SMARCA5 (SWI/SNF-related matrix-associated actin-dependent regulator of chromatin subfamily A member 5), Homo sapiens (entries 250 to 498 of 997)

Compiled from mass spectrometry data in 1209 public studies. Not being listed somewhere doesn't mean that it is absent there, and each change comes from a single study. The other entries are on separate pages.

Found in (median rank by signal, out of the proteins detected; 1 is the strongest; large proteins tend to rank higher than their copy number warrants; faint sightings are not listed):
SaOS-2 cells	no. 750 of 5400 (2 studies, 490 to 1000)
THP-1 cells	no. 680 of 4400 (19 studies, middle half 530 to 990)
HEK293 cells	no. 760 of 5500 (45 studies, middle half 450 to 980)
retinal pigment epithelium	no. 870 of 7100 (1 study)
pancreatic neuroendocrine neoplasm	no. 870 of 7000 (1 study)
dermal microvascular endothelial cells	no. 860 of 6700 (2 studies, 820 to 900)
HMy2.C1R cells	no. 920 of 7700 (1 study)
K562 cells	no. 810 of 5900 (23 studies, middle half 600 to 1200)
MCF7 cells	no. 700 of 4400 (34 studies, middle half 420 to 1100)
neural stem cell spheroids	no. 540 of 2600 (1 study)
Ramos cells	no. 710 of 4500 (5 studies, 340 to 1900)
BT-474 cells	no. 810 of 5800 (4 studies, 270 to 1500)
regulatory T cells	no. 600 of 3100 (1 study)
AML blasts	no. 820 of 5800 (2 studies, 550 to 1100)
C1R cells	no. 510 of 2200 (1 study)
HBLAK cells	no. 530 of 2400 (1 study)
SK-HEP-1 cells	no. 660 of 3600 (1 study)
hCMEC/D3 cells	no. 820 of 5500 (2 studies, 360 to 1300)
HT-29 cells	no. 930 of 7100 (6 studies, 230 to 1500)
HaCaT cells (Homo sapiens with Human alphaherpesvirus 1)	no. 840 of 5800 (1 study)
MO3.13 cells	no. 480 of 1800 (4 studies, 460 to 850)
HFF-1 cells (Homo sapiens with Human betaherpesvirus 5)	no. 800 of 5100 (1 study)
fibroblasts (Homo sapiens with human cytomegalovirus)	no. 920 of 6600 (1 study)
medulloblastoma tumor	no. 1000 of 8300 (1 study)
liver sinusoidal endothelial cells	no. 940 of 6800 (1 study)
HEK293T cells	no. 830 of 5300 (44 studies, middle half 350 to 1100)
PC-3 and PC-3M cells	no. 580 of 2600 (1 study)
HD-MB03 cells	no. 750 of 4300 (2 studies, 700 to 810)
SeAx cells	no. 680 of 3500 (1 study)
MCF7-TR cells	no. 640 of 3100 (1 study)
induced regulatory T cells	no. 680 of 3500 (1 study)
HUVEC-CS cells	no. 890 of 5900 (1 study)
SK-N-BE(2) cells	no. 940 of 6600 (2 studies, 210 to 1700)
92-1 cells	no. 630 of 2900 (1 study)
cortical organoids	no. 820 of 4900 (4 studies, 320 to 1000)
RT-112 cells	no. 600 of 2600 (1 study)
PSN1 cells	no. 1100 of 8900 (1 study)
naive B cells	no. 680 of 3300 (2 studies, 620 to 740)
U-87 MG cells	no. 1000 of 7400 (3 studies, 210 to 1100)
OKF6/TERT1 cells	no. 760 of 4100 (1 study)
Jurkat cells	no. 890 of 5600 (19 studies, middle half 500 to 1000)
SEM cells	no. 1100 of 8100 (1 study)
HSC-6 cells	no. 680 of 3200 (1 study)
SK-MEL-147 cells	no. 1100 of 8000 (1 study)
vertebra bone marrow	no. 880 of 5400 (1 study)
memory T cells	no. 890 of 5500 (1 study)
A549 cells (Homo sapiens with Influenza A virus)	no. 1000 of 7100 (4 studies, 280 to 1300)
WM-266-4 cells	no. 600 of 2500 (1 study)
Huh7 cells	no. 1000 of 7000 (12 studies, middle half 680 to 1200)
SW620 cells	no. 870 of 5000 (6 studies, 270 to 2000)
MDA-MB-231 cells	no. 830 of 4600 (36 studies, middle half 550 to 1300)
WPMY-1 cells	no. 680 of 3100 (1 study)
metastatic pancreatic ductal adenocarcinoma tumor	no. 1000 of 7000 (1 study)
HaCaT cells	no. 940 of 5800 (5 studies, 840 to 1700)
LM3 cells	no. 900 of 5300 (1 study)
MEG-01 cells	no. 1100 of 7300 (2 studies)
NCI-H1650 cells	no. 720 of 3300 (1 study)
NT2-D1 cells	no. 860 of 4800 (1 study)
CD3+ T cells	no. 690 of 3100 (1 study)
UPMD2 cells	no. 700 of 3200 (1 study)
MV4-11 cells	no. 1000 of 6300 (6 studies, 500 to 1700)
HEK293 Flp-In cells	no. 1200 of 8400 (1 study)
HFFF-TERT fibroblasts (Homo sapiens with Vaccinia virus)	no. 1100 of 6900 (2 studies, 840 to 1300)
2102Ep cells	no. 720 of 3200 (1 study)
VCaP cells	no. 1000 of 6300 (2 studies, 360 to 1600)
Calu-3 cells	no. 1100 of 7400 (2 studies, 410 to 1800)
SKOV3-IP1 cells	no. 1000 of 6300 (1 study)
A549 cells	no. 1000 of 6300 (27 studies, middle half 680 to 1400)
LS174T cells	no. 880 of 4700 (2 studies, 830 to 930)
iPSC-derived podocytes	no. 740 of 3400 (1 study)
SK-N-BE(2)-C cells	no. 880 of 4700 (1 study)
iPSC-derived microglia	no. 1100 of 6700 (2 studies, 520 to 1600)
Ishikawa cells	no. 950 of 5400 (2 studies, 190 to 1700)
SK-MEL-28 cells	no. 1100 of 7000 (2 studies, 790 to 1400)
SUP-T1 cells	no. 670 of 2700 (2 studies, 370 to 970)
iPSC-derived cortical neurons	no. 960 of 5500 (2 studies, 870 to 1000)
lung adenocarcinoma cells	no. 1100 of 7100 (2 studies, 320 to 1900)
LPS141 cells	no. 1100 of 6600 (1 study)
SCC-25 cells	no. 750 of 3300 (1 study)
Calu-3 cells (Homo sapiens with Severe acute respiratory syndrome coronavirus 2)	no. 1100 of 7400 (4 studies, 250 to 1800)
HPAF-II cells	no. 810 of 3800 (2 studies, 480 to 1100)
HFFF-TERT fibroblasts	no. 1100 of 6900 (2 studies, 840 to 1300)
NCI-H1975 cells	no. 980 of 5500 (2 studies, 680 to 1300)
conventional CD4+ T cells	no. 720 of 3000 (1 study)
B cells	no. 710 of 2900 (3 studies, 330 to 740)
valve interstitial cells	no. 1200 of 7600 (1 study)
bronchoalveolar lavage fluid	no. 900 of 4600 (1 study)
ARPE-19 cells	no. 1100 of 6600 (2 studies, 440 to 1700)
pelvis bone marrow	no. 990 of 5500 (1 study)
brain microvascular endothelial cells	no. 940 of 4900 (5 studies, 640 to 1600)
1411H cells	no. 610 of 2100 (1 study)
H441 cells	no. 1200 of 7600 (3 studies, 880 to 1300)
OCI cells	no. 730 of 2900 (1 study)
A2780 cells	no. 1200 of 7300 (3 studies, 810 to 1300)
HBEC3-KT cells	no. 930 of 4600 (1 study)
ovarian carcinoma	no. 910 of 4400 (1 study)
SK-N-SH cells (Homo sapiens with Japanese encephalitis virus)	no. 780 of 3200 (1 study)
astrocytes (Homo sapiens with Human immunodeficiency virus 1 with Severe acute respiratory syndrome coronavirus 2)	no. 1000 of 5600 (1 study)
pericytes	no. 1100 of 6500 (1 study)
SK-N-SH cells	no. 790 of 3300 (1 study)
Patu-T cells	no. 720 of 2800 (1 study)
hTERT RPE-1 cells	no. 1200 of 7100 (3 studies, 900 to 1700)
OE33 cells	no. 930 of 4600 (2 studies, 490 to 1400)
astrocytes	no. 870 of 4000 (2 studies, 620 to 1100)
BxPC-3 cells	no. 800 of 3300 (3 studies, 800 to 860)
Huh1 cells	no. 1100 of 5900 (2 studies, 530 to 1600)
Flp-In 293 cells	no. 1200 of 7700 (1 study)
VL-17A cells	no. 1100 of 6100 (1 study)
143B cells	no. 940 of 4500 (1 study)
N/TERT keratinocytes	no. 960 of 4700 (1 study)
LP-1 cells	no. 1300 of 8100 (1 study)
OVCAR-8 cells	no. 1100 of 6000 (3 studies, 340 to 1400)
MIA PaCa-2 cells	no. 1000 of 5200 (9 studies, middle half 490 to 1200)
A375 cells	no. 1100 of 5900 (14 studies, middle half 460 to 1500)
OVCAR-3 cells	no. 1200 of 7300 (3 studies, 220 to 1300)
lymphoma cell lines	no. 1400 of 9100 (1 study)
H4 cells	no. 1000 of 5100 (1 study)
iPSC-derived cardiomyocyte differentiation culture	no. 940 of 4400 (1 study)
iPSC-derived astrocytes (Homo sapiens with JC polyomavirus)	no. 1200 of 7600 (1 study)
bone marrow plasma cells	no. 1000 of 4900 (2 studies, 560 to 1500)
mesenchymal stem cells	no. 1200 of 6900 (2 studies, 940 to 1400)
SK-MEL-2 cells	no. 1200 of 6600 (1 study)
MCF10A cells	no. 1100 of 5600 (9 studies, middle half 870 to 1300)
kidney tubular epithelial cells	no. 1400 of 9200 (1 study)
glioblastoma cells	no. 1200 of 6400 (5 studies, 590 to 1800)
glioblastoma stem cells	no. 780 of 2900 (2 studies, 380 to 1200)
pancreatic stellate cells	no. 940 of 4200 (1 study)
OVSAHO cells	no. 1000 of 5000 (1 study)
chronic lymphocytic leukemia cells	no. 900 of 3800 (3 studies, 500 to 1300)
mobilized peripheral blood CD34+ cells	no. 1300 of 8300 (1 study)
HEK293T cells (Homo sapiens with Severe acute respiratory syndrome coronavirus 2)	no. 1100 of 5200 (1 study)
right atrium	no. 1100 of 5300 (1 study)
SCaBER cells	no. 1100 of 5400 (1 study)
H460 cells	no. 1000 of 4800 (2 studies, 640 to 1400)
DLD-1 cells	no. 920 of 3800 (9 studies, middle half 640 to 1100)
adrenal gland	no. 1200 of 6900 (2 studies, 540 to 1900)
iPSC-derived midbrain progenitor cells	no. 1200 of 6700 (1 study)
mammary xenograft tumor (Homo sapiens with Mus musculus)	no. 1300 of 8100 (1 study)
CuFi-5 cells	no. 910 of 3700 (1 study)
astrocytes (Homo sapiens with Severe acute respiratory syndrome coronavirus 2)	no. 1100 of 5600 (1 study)
KM12SM cells	no. 1200 of 6700 (1 study)
NCI-H838 cells	no. 850 of 3100 (1 study)
mammary epithelial and breast cancer cell lines	no. 990 of 4300 (1 study)
iPSC-derived dopaminergic neurons	no. 1400 of 8800 (1 study)
intrahepatic cholangiocarcinoma cell lines	no. 780 of 2700 (1 study)
pericytes (Homo sapiens with Severe acute respiratory syndrome coronavirus 2)	no. 1200 of 6500 (1 study)
SUIT-2.028 cells	no. 640 of 1700 (1 study)
T cells	no. 960 of 4000 (7 studies, 540 to 2100)
A549 cells (Homo sapiens with Severe acute respiratory syndrome coronavirus 2)	no. 970 of 4100 (4 studies, 480 to 1900)
trophoblast stem cells	no. 1000 of 4400 (1 study)
KURAMOCHI cells	no. 1100 of 5100 (1 study)
MelJuSo cells	no. 1100 of 5000 (2 studies, 460 to 1700)
AMO-1 cells	no. 960 of 3900 (2 studies, 500 to 1400)
MOLM-13 cells	no. 1100 of 4800 (4 studies, 600 to 1400)
pericytes (Homo sapiens with Human immunodeficiency virus 1 with Severe acute respiratory syndrome coronavirus 2)	no. 1200 of 6500 (1 study)
enteroids	no. 1200 of 6300 (1 study)
intermediate monocytes	no. 990 of 4100 (1 study)
AC16 cells	no. 1200 of 6500 (2 studies, 620 to 1900)
ABC-1 cells	no. 890 of 3300 (1 study)
MKN cells	no. 730 of 2200 (1 study)
left atrium	no. 1100 of 5300 (1 study)
leukemic stem/progenitor cells	no. 1400 of 7800 (1 study)
T47D cells	no. 1000 of 4300 (8 studies, middle half 700 to 1500)
SK-N-SH cells (Homo sapiens with West Nile virus)	no. 880 of 3200 (1 study)
ES-2 cells	no. 1100 of 4800 (1 study)
kidney organoids	no. 970 of 3800 (2 studies, 330 to 1600)
SW48 cells	no. 920 of 3400 (1 study)
MUTZ-3 cells	no. 1000 of 4200 (1 study)
hESC-derived organoids	no. 1300 of 7200 (1 study)
RCC4 cells	no. 1300 of 6300 (1 study)
BLM cells	no. 1400 of 7700 (1 study)
A431 cells	no. 1400 of 7900 (3 studies, 890 to 1800)
neuroepithelial stem cells	no. 930 of 3200 (1 study)
frontal lobe	no. 890 of 3000 (1 study)
pancreatic duct-like organoids	no. 1200 of 5200 (2 studies, 500 to 1800)
THP-1 macrophages	no. 1200 of 5200 (8 studies, middle half 840 to 1500)
A549 cells (Homo sapiens with Influenza B virus)	no. 1200 of 5300 (1 study)
ovarian tumor	no. 1400 of 7300 (3 studies, 870 to 2200)
pancreatic tumor epithelium	no. 920 of 3200 (1 study)
Caco-2 cells	no. 1100 of 4900 (6 studies, 610 to 2700)
MM.1S cells	no. 1200 of 5400 (7 studies, 150 to 1800)
U251 cells	no. 1200 of 5400 (3 studies, 1200 to 1900)
spleen	no. 950 of 3200 (1 study)
bladder cancer cell lines	no. 1200 of 4900 (1 study)
ACH-3P cells	no. 850 of 2600 (1 study)
THP-1 cells (Homo sapiens with Mycobacterium marinum)	no. 930 of 3100 (1 study)
patient-derived glioblastoma cells	no. 1100 of 4100 (1 study)
HUVEC	no. 1300 of 6300 (6 studies, 960 to 2200)
podocytes	no. 920 of 2900 (1 study)
JHOC-5 cells	no. 1400 of 6900 (2 studies, 1300 to 1500)
UPMM3 cells	no. 970 of 3200 (1 study)
AsPC-1 cells	no. 1100 of 4000 (3 studies, 880 to 1300)
CD8+ T cells	no. 880 of 2600 (3 studies, 820 to 2000)
EGI-1 cells	no. 1300 of 5800 (1 study)
colon cancer cells	no. 1300 of 6100 (1 study)
RERF-LC-KJ cells	no. 980 of 3300 (1 study)
OPM-2 cells	no. 1600 of 8100 (1 study)
Hep3B2.1-7 cells	no. 1400 of 6600 (1 study)
SK-BR-3 cells	no. 1300 of 5600 (3 studies, 380 to 2000)
ACHN cells	no. 1000 of 3400 (1 study)
cortical neurons	no. 810 of 2200 (1 study)
RPTEC/TERT1 cells	no. 1000 of 3300 (2 studies, 610 to 1400)
BT-20 cells	no. 1400 of 6000 (2 studies, 260 to 2500)
monocytes	no. 960 of 3000 (3 studies, 850 to 1200)
DU145 cells	no. 1400 of 6200 (2 studies, 1100 to 1700)
NCH82 cells	no. 900 of 2600 (1 study)
kidney tubulointerstitium	no. 1500 of 6800 (1 study)
EBC-1 cells	no. 1500 of 7100 (1 study)
umbilical cord blood	no. 840 of 2200 (1 study)
dermal lymphatic endothelial cells	no. 1200 of 4600 (1 study)
C3A cells	no. 1100 of 3400 (1 study)
LN-229 cells	no. 800 of 2000 (2 studies, 640 to 960)
lateral ganglionic eminence	no. 500 of 770 (1 study)
Caki-2 cells	no. 1000 of 3300 (1 study)
THP-1 macrophages (Homo sapiens with Vaccinia virus)	no. 1500 of 7200 (1 study)
mesangial cells	no. 1500 of 6800 (1 study)
ReN-derived astrocytes	no. 880 of 2300 (1 study)
skin tumor	no. 1500 of 6500 (1 study)
HEL cells	no. 1400 of 5500 (1 study)
differentiated neurons	no. 1100 of 3200 (1 study)
Caki-1 cells	no. 1100 of 3400 (1 study)
pelvis	no. 1400 of 5400 (1 study)
MRC-5 cells	no. 1300 of 4700 (2 studies, 910 to 1700)
CaOV3 cells	no. 1300 of 5000 (1 study)
osteoblasts	no. 1600 of 7100 (1 study)
RMG-1 cells	no. 950 of 2500 (1 study)
midbrain organoids	no. 1300 of 4400 (2 studies, 900 to 1600)
PC-3 cells	no. 1400 of 5200 (9 studies, middle half 990 to 1400)
AGS cells	no. 1400 of 5300 (3 studies, 1200 to 1700)
HEK293T cells (Homo sapiens with Human immunodeficiency virus 1)	no. 540 of 800 (1 study)
IMR-32 cells	no. 1100 of 3200 (1 study)
BJ-5ta cells	no. 1500 of 6400 (1 study)
bone marrow mesenchymal stem cells	no. 1400 of 5500 (2 studies, 1000 to 1800)
esophagus	no. 1500 of 5800 (3 studies, 1100 to 1600)
breast tumor	no. 1200 of 4100 (7 studies, 900 to 1700)
neutrophils	no. 1100 of 3100 (4 studies, 520 to 2200)
blood neutrophils	no. 1200 of 3800 (9 studies, middle half 1100 to 1400)
SK-OV-3 cells	no. 1300 of 4400 (4 studies, 1000 to 1700)
BEAS-2B cells	no. 1400 of 5100 (2 studies, 1100 to 1700)
H1688 cells	no. 910 of 2200 (1 study)
brain organoids (Homo sapiens with Oropouche virus)	no. 1400 of 5200 (1 study)
H1792 cells	no. 1100 of 2900 (1 study)
Panc-1 cells	no. 1500 of 6200 (6 studies, 790 to 2100)
HEK293T cells (Homo sapiens with Human immunodeficiency virus 2)	no. 560 of 810 (1 study)
HepG2 cells	no. 1500 of 6000 (20 studies, middle half 1200 to 1900)
colorectal adenoma	no. 1400 of 5200 (2 studies)
bone marrow stromal stem cells	no. 1200 of 3700 (1 study)
kidney cortex	no. 1200 of 3600 (2 studies, 660 to 1700)
gastric tumor tissue	no. 770 of 1500 (1 study)